Title: Amuc_0771, Beta-galactosidase, Akkermansia muciniphila

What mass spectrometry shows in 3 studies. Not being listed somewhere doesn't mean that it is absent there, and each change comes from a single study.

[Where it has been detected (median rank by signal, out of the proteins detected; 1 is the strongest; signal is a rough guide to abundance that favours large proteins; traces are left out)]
- cultured cells  no. 490 of 1100 (2 studies, 380 to 600)
- feces (Mus musculus with Bacteroides caecimuris with Akkermansia muciniphila)  no. 2700 of 3900 (1 study)

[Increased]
- added Akkermansia muciniphila vs Bacteroides caecimuris alone, in control mice [feces of gnotobiotic mice colonized with Bacteroides caecimuris]: quantified only in wild type, +Akkermansia (n=6)